Zea mays LOC100284307 (Aldolase-type TIM barrel family protein)

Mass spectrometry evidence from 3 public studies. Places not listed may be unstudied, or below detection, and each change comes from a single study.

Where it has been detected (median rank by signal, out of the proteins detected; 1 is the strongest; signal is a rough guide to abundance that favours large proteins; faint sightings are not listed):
* root (Zea mays with Herbaspirillum seropedicae) — no. 320 of 1000 (1 study)
* root — no. 540 of 2200 (1 study)
* leaf — no. 520 of 1200 (1 study)